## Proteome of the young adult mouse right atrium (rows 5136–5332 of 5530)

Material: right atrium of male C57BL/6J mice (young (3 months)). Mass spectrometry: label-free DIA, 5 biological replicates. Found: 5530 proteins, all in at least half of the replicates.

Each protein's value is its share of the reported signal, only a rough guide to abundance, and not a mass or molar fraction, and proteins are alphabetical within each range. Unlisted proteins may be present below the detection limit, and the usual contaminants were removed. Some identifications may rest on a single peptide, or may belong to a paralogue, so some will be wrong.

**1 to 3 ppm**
gene,protein
Aaas,Aladin
Abca1,Phospholipid-transporting ATPase ABCA1
Abhd3,Phospholipase ABHD3
Accs,1-aminocyclopropane-1-carboxylate synthase-like protein 1
Adam22,Disintegrin and metalloproteinase domain-containing protein 22
Akap13,A-kinase anchor protein 13
Akap7,A-kinase anchor protein 7 isoform gamma
Aktip,AKT-interacting protein
Amph,Amphiphysin
Ankrd52,Serine/threonine-protein phosphatase 6 regulatory ankyrin repeat subunit C
Arhgap23,Rho GTPase-activating protein 23
Arl6ip6,ADP-ribosylation factor-like protein 6-interacting protein 6
Arrb2,Beta-arrestin-2
Atp9b,Probable phospholipid-transporting ATPase IIB
Atrn,Attractin
Aven,Cell death regulator Aven
B3gat3,Galactosylgalactosylxylosylprotein 3-beta-glucuronosyltransferase 3
Banp,Protein BANP
Bccip,BRCA2 and CDKN1A-interacting protein
Bnip3,BCL2/adenovirus E1B 19 kDa protein-interacting protein 3
Brap,BRCA1-associated protein
Brix1,Ribosome biogenesis protein BRX1 homolog
C1s1,Complement C1s-1 subcomponent
Cbll1,E3 ubiquitin-protein ligase Hakai
Ccdc80,Coiled-coil domain-containing protein 80
Chn1,N-chimaerin
Chp1,Calcineurin B homologous protein 1
Cmtm6,CKLF-like MARVEL transmembrane domain-containing protein 6
Coa8,Cytochrome c oxidase assembly factor 8
Col8a1,Collagen alpha-1(VIII) chain
Cpsf2,Cleavage and polyadenylation specificity factor subunit 2
Cstb,Cystatin-B
Cul9,Cullin-9
Cux1,Protein CASP
Cwc22,Pre-mRNA-splicing factor CWC22 homolog
Cyfip2,Cytoplasmic FMR1-interacting protein 2
Cyld,Ubiquitin carboxyl-terminal hydrolase CYLD
Cyp2b10,Cytochrome P450 2B10
Cyp2d26,Cytochrome P450 2D26
Cyp4f14,Leukotriene-B4 omega-hydroxylase 3
Ddx27,Probable ATP-dependent RNA helicase DDX27
Dennd1a,DENN domain-containing protein 1A
Dennd2b,DENN domain-containing protein 2B
Dgkz,Diacylglycerol kinase zeta
Diablo,Diablo IAP-binding mitochondrial protein
Dipk1b,Divergent protein kinase domain 1B
Dock4,Dedicator of cytokinesis protein 4
Eed,Polycomb protein EED
Ehmt2,Histone-lysine N-methyltransferase EHMT2
Eipr1,EARP and GARP complex-interacting protein 1
Elf2,ETS-related transcription factor Elf-2
Elmo2,Engulfment and cell motility protein 2
Elmo3,Engulfment and cell motility protein 3
Elp4,Elongator complex protein 4
Epha2,Ephrin type-A receptor 2
Fads2,Acyl-CoA 6-desaturase
Fam133b,Protein FAM133B
Fam174b,Membrane protein FAM174B
Fam241a,Uncharacterized protein FAM241A
Fam76b,Protein FAM76B
Farp2,"FERM, ARHGEF and pleckstrin domain-containing protein 2"
Fkbp7,Peptidyl-prolyl cis-trans isomerase FKBP7
Fmnl2,Formin-like protein 2
Fv4,Retrovirus-related Env polyprotein from Fv-4 locus
Gabarapl1,Gamma-aminobutyric acid receptor-associated protein-like 1
Gata4,Transcription factor GATA-4
Gemin5,Gem-associated protein 5
Gga3,ADP-ribosylation factor-binding protein GGA3
Gimap9,GTPase IMAP family member 9
Gnl2,Nucleolar GTP-binding protein 2
Gprin3,G protein-regulated inducer of neurite outgrowth 3
Grk3,G protein-coupled receptor kinase 3
Gtf2f1,General transcription factor IIF subunit 1
Hace1,E3 ubiquitin-protein ligase HACE1
Hax1,HCLS1-associated protein X-1
Heatr6,HEAT repeat-containing protein 6
Hspa1l,Heat shock 70 kDa protein 1-like
Ifit1,Antiviral innate immune response effector IFIT1
Ift81,Intraflagellar transport protein 81 homolog
Igsf3,Immunoglobulin superfamily member 3
Inpp5j,"Phosphatidylinositol 4,5-bisphosphate 5-phosphatase A"
Iqsec2,IQ motif and SEC7 domain-containing protein 2
Irak3,Interleukin-1 receptor-associated kinase 3
Irak4,Interleukin-1 receptor-associated kinase 4
Ireb2,Iron-responsive element-binding protein 2
Irf2bp2,Interferon regulatory factor 2-binding protein 2
Irs1,Insulin receptor substrate 1
Itfg1,T-cell immunomodulatory protein
Itm2c,Integral membrane protein 2C
Itprid2,Protein ITPRID2
Kdm5c,Lysine-specific demethylase 5C
Keap1,Kelch-like ECH-associated protein 1
Kiaa0513,Uncharacterized protein KIAA0513
Large1,Xylosyl- and glucuronyltransferase LARGE1
Lpcat2,Lysophosphatidylcholine acyltransferase 2
Lrig1,Leucine-rich repeats and immunoglobulin-like domains protein 1
Lrrn4cl,LRRN4 C-terminal-like protein
Ltbp3,Latent-transforming growth factor beta-binding protein 3
Map3k7,Mitogen-activated protein kinase kinase kinase 7
Map4k4,Mitogen-activated protein kinase kinase kinase kinase 4
Mapk10,Mitogen-activated protein kinase 10
Mapk8,Mitogen-activated protein kinase 8
Mcm3ap,Germinal-center associated nuclear protein
Mcmbp,Mini-chromosome maintenance complex-binding protein
Mettl21A,Protein N-lysine methyltransferase METTL21A
Mettl26,Methyltransferase-like 26
Mmtag2,Multiple myeloma tumor-associated protein 2 homolog
Mnat1,CDK-activating kinase assembly factor MAT1
Mrm2,"rRNA methyltransferase 2, mitochondrial"
Mtmr12,Myotubularin-related protein 12
Mtmr3,"Phosphatidylinositol-3,5-bisphosphate 3-phosphatase MTMR3"
Myg1,MYG1 exonuclease
Ncdn,Neurochondrin
Neu3,Sialidase-3
Noc2l,Nucleolar complex protein 2 homolog
Noct,Nocturnin
Nol10,Nucleolar protein 10
Nop9,Nucleolar protein 9
Nrp2,Neuropilin-2
Orm1,Alpha-1-acid glycoprotein 1
P3h4,Endoplasmic reticulum protein SC65
Pacsin1,Protein kinase C and casein kinase substrate in neurons protein 1
Paf1,RNA polymerase II-associated factor 1 homolog
Pcif1,mRNA (2'-O-methyladenosine-N(6)-)-methyltransferase
Pde1a,"Dual specificity calcium/calmodulin-dependent 3',5'-cyclic nucleotide phosphodiesterase 1A"
Pfdn5,Prefoldin subunit 5
Piezo1,Piezo-type mechanosensitive ion channel component 1
Pigw,Glucosaminyl-phosphatidylinositol-acyltransferase PIGW
Pikfyve,1-phosphatidylinositol 3-phosphate 5-kinase
Pld4,5'-3' exonuclease PLD4
Plxna2,Plexin-A2
Pnpla7,Patatin-like phospholipase domain-containing protein 7
Polr3c,DNA-directed RNA polymerase III subunit RPC3
Ppwd1,Peptidylprolyl isomerase domain and WD repeat-containing protein 1
Prkcb,Protein kinase C beta type
Prpf40b,Pre-mRNA-processing factor 40 homolog B
Psmf1,Proteasome inhibitor PI31 subunit
Ptf1a,Pancreas transcription factor 1 subunit alpha
Q8R3Y5,Uncharacterized protein C19orf47 homolog
Q91WD4,UPF0415 protein C7orf25 homolog
Rai14,Ankycorbin
Rapgef3,Rap guanine nucleotide exchange factor 3
Rbm12b2/Rbm12b1,RNA-binding protein 12B-B
Rbm19,Probable RNA-binding protein 19
Rcn3,Reticulocalbin-3
Rexo2,"Oligoribonuclease, mitochondrial"
Rfc2,Replication factor C subunit 2
Rft1,Man(5)GlcNAc(2)-PP-dolichol translocation protein RFT1
Rfx1,MHC class II regulatory factor RFX1
Rnd3,Rho-related GTP-binding protein RhoE
Rnf34,E3 ubiquitin-protein ligase RNF34
Robo4,Roundabout homolog 4
Rpl7l1,Large ribosomal subunit protein uL30-like 1
Rspry1,RING finger and SPRY domain-containing protein 1
Rxrb,Retinoic acid receptor RXR-beta
Selenow,Selenoprotein W
Sema3c,Semaphorin-3C
Siae,Sialate O-acetylesterase
Slc15a4,Solute carrier family 15 member 4
Slc25a28,Mitoferrin-2
Slc2a13,Proton myo-inositol cotransporter
Slc36a2,Proton-coupled amino acid transporter 2
Slc39a10,Zinc transporter ZIP10
Slc6a8,Sodium- and chloride-dependent creatine transporter 1
Smpdl3b,Acid sphingomyelinase-like phosphodiesterase 3b
Smyd3,Histone-lysine N-methyltransferase SMYD3
Sorl1,Sortilin-related receptor
Srf,Serum response factor
Steep1,STING ER exit protein
Stum,Protein stum homolog
Tax1bp1,Tax1-binding protein 1 homolog
Tec,Tyrosine-protein kinase Tec
Tjap1,Tight junction-associated protein 1
Tm4sf1,Transmembrane 4 L6 family member 1
Tmem263,Transmembrane protein 263
Tmem53,Transmembrane protein 53
Tox4,TOX high mobility group box family member 4
Trim33,E3 ubiquitin-protein ligase TRIM33
Trrap,Transformation/transcription domain-associated protein
Tspan14,Tetraspanin-14
Ttc9,Tetratricopeptide repeat protein 9A
Ubr5,E3 ubiquitin-protein ligase UBR5
Ugt1a6,UDP-glucuronosyltransferase 1A6
Uhrf2,E3 ubiquitin-protein ligase UHRF2
Vav2,Guanine nucleotide exchange factor VAV2
Wdr3,WD repeat-containing protein 3
Wdr54,WD repeat-containing protein 54
Xpo4,Exportin-4
Xrcc4,DNA repair protein XRCC4
Zc3h13,Zinc finger CCCH domain-containing protein 13
Zc3h15,Zinc finger CCCH domain-containing protein 15
Zftraf1,Zinc finger TRAF-type-containing protein 1
Zmat2,Zinc finger matrin-type protein 2
Znf346,Zinc finger protein 346
Znf598,E3 ubiquitin-protein ligase ZNF598
Znf622,Cytoplasmic 60S subunit biogenesis factor ZNF622
Zswim8,Zinc finger SWIM domain-containing protein 8